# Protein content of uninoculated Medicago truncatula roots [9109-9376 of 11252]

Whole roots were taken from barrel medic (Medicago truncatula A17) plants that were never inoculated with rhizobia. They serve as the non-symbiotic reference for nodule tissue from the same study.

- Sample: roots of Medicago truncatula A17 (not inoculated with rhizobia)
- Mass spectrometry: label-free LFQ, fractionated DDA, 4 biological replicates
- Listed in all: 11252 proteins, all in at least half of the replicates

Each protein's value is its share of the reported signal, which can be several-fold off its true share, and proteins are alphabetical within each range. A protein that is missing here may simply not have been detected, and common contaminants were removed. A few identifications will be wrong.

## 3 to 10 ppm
gene_or_accession,description
11405486,Peroxidase
11406846,"Transmembrane protein, putative"
11407201,Cysteine-rich receptor-like kinase
11407247,"Transmembrane protein, putative"
11407473,"alpha-1,2-Mannosidase"
11407795,Fatty acid/sphingolipid desaturase
11407895,HXXXD-type acyl-transferase family protein
11408057,Pmr5/Cas1p GDSL/SGNH-like acyl-esterase family protein
11408979,Disease resistance protein (TIR-NBS-LRR class)
11409259,Putative hexosyltransferase
11409443,Group 1 family glycosyltransferase
11410067,"Chromatin-remodeling complex ATPase chain, putative"
11410799,Isoprenylcysteine carboxyl methyltransferase
11411110,Disease resistance protein (CC-NBS-LRR class) family protein
11411164,Putative transcription elognation factor Eaf
11411376,Pollen Ole e I family allergen
11411506,8-oxoguanine-DNA glycosylase
11411939,NAC transcription factor-like protein
11412103,DUF1399 family protein
11412477,Pectinesterase inhibitor
11412791,Putative ribonuclease T(2)
11412842,Putative sinapate 1-glucosyltransferase
11413215,"DNA methyltransferase, putative"
11413502,Disease resistance protein RGA4
11413625,Abscisic acid receptor
11413938,"Isoflavone reductase-like Bet protein, putative"
11414022,Cytochrome P450 family protein
11414076,Pentatricopeptide (PPR) repeat protein
11414355,Cytochrome P450 family ferulate hydroxylase
11414847,Pectin lyase superfamily protein
11415051,NF-X1-type zinc finger protein NFXL1
11415092,BAG family molecular chaperone regulator-like protein
11416549,Phospholipase-like protein
11417013,AMSH-like ubiquitin thioesterase
11417407,Serine/threonine-protein kinase RIO1
11417698,"LHCP translocation defect protein, putative"
11417842,Caffeic acid O-methyltransferase
11417979,Nematode resistance HSPRO2-like protein
11418042,Histone-lysine N-methyltransferase ATXR3
11418273,Late embryogenesis abundant protein
11418546,"Periplasmic polyamine-binding protein, putative"
11419379,Pmr5/Cas1p GDSL/SGNH-like acyl-esterase family protein
11420029,Putative Rab-GTPase-TBC domain-containing protein
11420802,"PHD finger protein, putative"
11421160,Cell division control-like protein
11421724,Syntaxin protein
11421924,Putative polar-amino-acid-transporting ATPase
11421938,DNA-damage-repair/toleration DRT100-like protein
11422306,Phototropic-responsive NPH3 family protein
11422681,Putative tRNA (Cytosine(34)-C(5))-methyltransferase
11422742,Plant/F17M5-140 protein
11422754,Receptor-like kinase plant-like protein
11423505,FRIGIDA-like protein
11424989,Abscisic acid receptor
11425100,Anthocyanin 5-aromatic acyltransferase
11425681,Putative transcription factor bZIP family
11425714,Galactose-binding protein
11427002,Endoglucanase
11427043,Intracellular protein transporter USO1-like protein
11427983,Cytochrome C oxidase assembly protein COX16
11428170,Thylakoid lumenal 17.9 kDa protein
11429173,"Glutathione S-transferase, amino-terminal domain protein"
11429763,Putative non-specific serine/threonine protein kinase
11429794,Esterase/lipase/thioesterase-like protein
11430304,Glycosyltransferase
11430895,FRIGIDA-like protein
11431017,Nucleolar complex-like protein
11432376,Class III HD-Zip protein CNA1
11432783,Carboxy-terminal processing peptidase-like protein
11432979,Putative exosome-associated factor Rrp47/DNA strand repair C1D
11433567,125 kDa kinesin-like protein
11433705,Uridine kinase
11434329,Late embryogenesis abundant protein
11434455,Casein kinase II subunit alpha-like protein
11435183,Gamma-tubulin complex component
11435247,EF hand calcium-binding family protein
11435294,"NEFA-interacting nuclear protein NIP30, putative"
11435765,PHD finger protein ING
11436059,Putative mitochondrial carrier protein
11436381,Boron transporter-like protein
11436582,Endoribonuclease dicer-like protein
11436794,Putative transcription factor C2H2 family
11437664,Receptor-like kinase
11438137,DNA-binding protein
11438385,Probable ribosome biogenesis protein MTR_8g091510
11438770,Esterase/lipase/thioesterase family protein
11439575,GRAS family transcription factor
11439951,Transmembrane protein
11440106,Tyrosine specific protein phosphatase family protein
11440752,"Heavy metal transporting P-type ATPase, putative"
11441060,Polysaccharide biosynthesis protein
11441884,"Proteinase inhibitor I4, serpin"
11442053,mRNA cap guanine-N7 methyltransferase
11442066,DUF150 family protein
11442371,LRR receptor-like kinase family protein
11442855,"Putative B30.2/SPRY domain, concanavalin A-like lectin/glucanase domain-containing protein"
11443469,Putative mRNA (Guanine-N(7)-)-methyltransferase
11446023,Survival motor neuron interacting protein
25479689,E3 ubiquitin-protein ligase XBOS32
25483291,NAD(P)-binding rossmann-fold protein
25483457,RRP12-like protein
25483534,Peroxidase
25484032,Peroxidase
25484285,Hyoscyamine 6-dioxygenase-like protein
25484618,Plastid transcriptionally active protein
25484762,Glutathione S-transferase
25484842,Putative transcription factor C2H2 family
25484866,Glycosyltransferase family protein
25484965,Transcription termination factor family protein
25485966,Peroxisomal targeting signal type 2 receptor
25487141,Nucleoporin-like protein
25487643,Putative transcription factor C2H2 family
25487683,Early nodulin-like protein
25487842,Tyrosine kinase family protein
25489166,50S ribosomal protein L17
25489401,Heavy metal transport/detoxification superfamily protein
25489409,"Putative GTP-binding protein TrmE/Glycine cleavage system T protein, domain 1"
25489500,Putative telomere length regulation protein
25490409,GDSL-like lipase/acylhydrolase
25490532,Transmembrane protein
25490759,DUF641 family protein
25490906,Microsomal omega-3 fatty acid desaturase
25490962,Phytol kinase
25491505,PfkB family carbohydrate kinase
25491785,"Dimethylallyl, adenosine tRNA methylthiotransferase"
25492050,Xyloglucan endotransglucosylase/hydrolase
25492425,"Electron transporter, putative"
25492519,Protein phosphatase 2C family protein
25492993,O-fucosyltransferase family protein
25493192,Putative wing apart-like protein
25493486,Glycosyltransferases
25493780,PPR containing plant-like protein
25493781,Phenazine biosynthesis PhzC/PhzF family protein
25493879,Flavonoid hydroxylase
25493936,DNA mismatch repair MSH3-like protein
25493973,Endoribonuclease dicer-like protein
25494146,Alkaline-phosphatase-like protein
25494149,Putative rhomboid protease
25495518,Putative Rab-GTPase-TBC domain-containing protein
25495823,DNA replication factor C complex subunit 3
25495925,Noc2p family protein
25495950,"Putative sucrose/H+ symporter, plant, major facilitator superfamily domain-containing protein"
25496311,Plant organelle RNA recognition domain protein
25496981,Leucine-rich receptor-like kinase family protein
25497546,Bromodomain transcription factor
25498067,Iron-sulfur cluster biosynthesis family protein
25498664,"Fructose-1,6-bisphosphatase"
25498708,Steroid 5-alpha-reductase DET2
25499485,Digalactosyldiacylglycerol synthase
25499489,BEL1-related homeotic protein
25500392,Putative PWWP domain-containing protein
25500747,Mediator of RNA polymerase II transcription subunit 19a
25501651,"CAP, cysteine-rich secretory protein, antigen 5"
25501782,Putative transcription factor C2H2 family
25501828,Cellulase (Glycosyl hydrolase family 5)
25501853,Lysine ketoglutarate reductase trans-splicing protein
25502083,PPR containing plant-like protein
25502088,BTB/POZ domain plant protein
25502202,Calcineurin B-like protein 4-1
A0A072TGG1,Expansin-like protein B1
A0A072TIL9,Methyltransferase
A0A072TIM1,"CRT (Chloroquine-resistance transporter)-like transporter, putative"
A0A072TNY0,Inner membrane protease subunit-like protein
A0A072TP09,Glycosyltransferase family 90 protein
A0A072TR21,Gluconokinase
A0A072U167,ELMO/CED-12 family protein
A0A072U342,Disease resistance protein (TIR-NBS-LRR class)
A0A072U549,Haloacid dehalogenase-like hydrolase family protein
A0A072U987,Shikimate kinase
A0A072UD31,"Zeaxanthin epoxidase, chloroplastic"
A0A072UD34,Methionine aminopeptidase
A0A072UEE1,CPD photolyase
A0A072UFZ3,Cinnamoyl-CoA reductase
A0A072UJY6,Interactor of constitutive active ROPs-like protein
A0A072ULP3,S-acyltransferase
A0A072UNF5,"Putative nucleolar 27S pre-rRNA processing, Urb2/Npa2"
A0A072UNS0,AP2 domain transcription factor
A0A072UPQ7,"Putative CRAL-TRIO lipid binding domain, CRAL/TRIO domain-containing protein"
A0A072UQT1,Serine/Threonine-kinase rio2
A0A072V0Q4,Molybdenum cofactor sulfurtransferase
A0A072V1J6,Glycoside hydrolase family 79 amino-terminal domain protein
A0A072V1K9,Branched-chain-amino-acid aminotransferase
A0A072V1W8,Interferon-related developmental regulator-like protein
A0A072V236,GRAS family transcription factor
A0A072V249,TRAF-type zinc finger protein
A0A072V270,Calcium-binding EF hand protein
A0A072V2V8,DENN (AEX-3) domain protein
A0A072V448,Arginine and glutamate-rich protein
A0A072V5Z7,Kinesin-like protein
A0A072V637,Cytomatrix-like protein
A0A072V9L7,Nucleotidyltransferase family protein
A0A072V9V0,DNA polymerase subunit Cdc27
A0A072VEK9,Alpha/beta-hydrolase family-like protein
A0A072VFB2,Small RNA degrading nuclease
A0A072VG58,Putative FAD/NAD(P)-binding domain-containing protein
A0A072VJE8,"5-AMP-activated kinase-like protein, putative"
A0A072VLT6,"Putative R3H domain, SUZ domain-containing protein"
A2Q4I2,Arogenate/prephenate dehydratase
B7FJV8,Uncharacterized protein
B7FMC3,Uncharacterized protein
G7I500,Pumilio-family RNA-binding repeatprotein
G7I6P9,"Transmembrane protein, putative"
G7IFK2,Zinc finger protein
G7IJR2,Putative chromatin remodeling & transcription regulator ABTB family
G7IW11,Annexin
G7IYI4,Pectinesterase
G7J2K7,Uncharacterized protein
G7J2P4,Acyl-coenzyme A thioesterase-like protein
G7J3P3,PHD-zinc-finger-like domain protein
G7J535,Mechanosensitive ion channel-like protein
G7J9H2,Cystatin domain-containing protein
G7JBC7,DNA topoisomerase
G7JBF8,Cytokinin receptor histidine kinase
G7JEC3,Mannosyltransferase
G7JFI4,Autophagy-related protein
G7JG61,Erythronate-4-phosphate dehydrogenase family protein
G7JGT0,NADP-dependent glyceraldehyde-3-phosphate dehydrogenase
G7JIF6,Methyltransferase type 11
G7JUS4,Plant/mmn10-180 protein
G7K4C7,Import inner membrane translocase subunit TIM22
G7K4Z3,C2H2 type zinc-finger protein
G7K8W4,DIS3-like exonuclease 2
G7K937,DNA-directed RNA polymerase II
G7KAP6,Hexosyltransferase
G7KBI8,"MADS box interactor-like protein, putative"
G7KQL8,Haloacid dehalogenase-like hydrolase family protein
G7KRJ8,DUF2358 family protein
G7KWI8,Putative minus-end-directed kinesin ATPase
G7KX34,Putative dual-specificity kinase TKL-Pl-4 family
G7L8G6,Embryonic abundant-like protein
G7L8P0,MLO-like protein
G7LHC0,Bromo-adjacent-like (BAH) domain protein
MTR_0082s0260,Cytochrome C biogenesis protein CcmFC protein
MTR_1g012590,UDP-sugar transporter-like protein
MTR_1g024830,Myb/SANT-like DNA-binding domain protein
MTR_1g037010,NBS-LRR type disease resistance protein
MTR_1g043320,Leguminosin group485 secreted peptide
MTR_1g079410,Phloem protein 2-B13
MTR_1g079925,ASCH domain protein
MTR_1g083780,Protein dehydration-induced-like protein
MTR_1g100900,Kinetochore protein Spc24
MTR_1g114560,Riboflavin kinase
MTR_2g098160,Putative transcription regulator A20-like family
MTR_2g437060,mTERF protein
MTR_3g012310,NBS-LRR type disease resistance protein
MTR_3g090160,Translocase of chloroplast
MTR_3g093790,"Nucleic acid-binding, OB-fold-like protein"
MTR_3g102940,Transcription initiation factor
MTR_4g010330,DUF4050 family protein
MTR_4g019160,Yos1-like protein
MTR_4g076020,GRAS family transcription factor
MTR_4g079650,Brdt subfamily bromodomain-containing protein
MTR_5g007630,Cyclic nucleotide-gated cation channel protein
MTR_5g017070,DNA polymerase
MTR_5g034970,WAT1-related protein
MTR_5g048280,Prolyl oligopeptidase family protein
MTR_5g067980,SNF2 domain protein/helicase domain protein
MTR_5g079860,23S rRNA m2A2503 methyltransferase
MTR_6g038540,Peroxisomal membrane 22 kDa (Mpv17/PMP22) family protein
MTR_6g046960,Nucleotide-diphospho-sugar transferase superfamily protein
MTR_6g463400,Salt stress response/antifungal domain protein
MTR_7g066810,Putative mRNA (Guanine-N(7)-)-methyltransferase
MTR_8g012590,Cytochrome P450 family protein
MTR_8g066760,GPI-anchored wall transfer protein
MTR_8g069400,Nucleotide-diphospho-sugar transferase family protein
MTR_8g076240,"Transmembrane protein, putative"
MTR_8g098345,UDP-N-acetylmuramyl-tripeptide synthetase
MTR_8g098995,Uncharacterized protein